ZMO1317 Thymidylate kinase in Zymomonas mobilis

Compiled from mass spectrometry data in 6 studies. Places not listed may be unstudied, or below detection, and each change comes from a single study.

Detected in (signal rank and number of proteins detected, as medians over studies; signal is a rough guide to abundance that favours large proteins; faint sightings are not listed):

- cultured cells — #1000 of 1600 (1 study)

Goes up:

- Zymomonas mobilis ZM4 cultures grown anaerobically | 50% hydrolysate vs minimal medium | 1.7x (n=3)
- Zymomonas mobilis ZM4 cultures grown anaerobically | 100% hydrolysate vs minimal medium | 1.9x (n=3)

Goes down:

- Zymomonas mobilis ZM4 cultures in minimal glucose medium | oxygen exposure for 30 min vs anaerobic time zero | 1.7x (n=3)
- Zymomonas mobilis ZM4 cultures in minimal glucose medium | oxygen exposure for 60 min vs anaerobic time zero | 1.8x (n=3)
- Zymomonas mobilis ZM4 cultures in minimal glucose medium | oxygen exposure for 120 min vs anaerobic time zero | 2.1x (n=3)
- cell pellets of Zymomonas mobilis ZM4 expressing Caulobacter crescentus glycosyl hydrolase GH3 | sucrose-adapted growth vs glucose growth | 1.7x (n=3)
- Zymomonas mobilis ZM4 cells grown in rich medium with glucose | aerobic vs anaerobic growth, rich medium, growth phase | 1.8x (n=3)
- Zymomonas mobilis ZM4 cells grown in rich medium with glucose | aerobic vs anaerobic growth, rich medium, stationary phase | 2.6x (n=3)
- anaerobic minimal-medium cultures of Zymomonas mobilis ZM4 grown on glucose | ammonium-limited shift to N2 fixation (2 h) vs ammonium-replete control at 2 h | 1.9x (n=2)
- anaerobic minimal-medium cultures of Zymomonas mobilis ZM4 grown on glucose | 6 h vs first sample during ammonium-limited shift to N2 fixation | 1.6x (n=3)
- Zymomonas mobilis ZM4 cultures grown anaerobically | 0.8 M ethanol vs untreated minimal medium | 1.5x (n=3)